# Gallus gallus SMYD2 ([Histone H3]-lysine(4) N-trimethyltransferase) [A0A0A0MQ47]

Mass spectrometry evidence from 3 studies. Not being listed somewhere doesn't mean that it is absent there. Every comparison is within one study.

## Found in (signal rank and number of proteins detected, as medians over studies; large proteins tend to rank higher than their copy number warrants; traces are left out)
midbrain  #3100 of 5800 (1 study)
DT40 cells  #3300 of 6100 (1 study)

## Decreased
day 6 vs day 1 of chondrogenic culture, in chondrogenic micromass cultures from chicken embryonic limb bud chondroprogenitor cells: 1.9× (n=3)